Haloferax volcanii oxoglutarate--ferredoxin oxidoreductase beta subunit (korB) [HVO_0887]

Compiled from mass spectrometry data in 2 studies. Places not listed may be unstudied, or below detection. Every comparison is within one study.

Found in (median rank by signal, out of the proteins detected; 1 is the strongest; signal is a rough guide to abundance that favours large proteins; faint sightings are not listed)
- cultured cells — #440 of 2200 (1 study)

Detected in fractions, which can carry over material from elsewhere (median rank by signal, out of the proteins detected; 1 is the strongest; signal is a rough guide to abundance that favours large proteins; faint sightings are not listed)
- cultured cells, soluble fraction — #200 of 2200 (1 study)
- cultured cells, membranes — #470 of 2200 (1 study)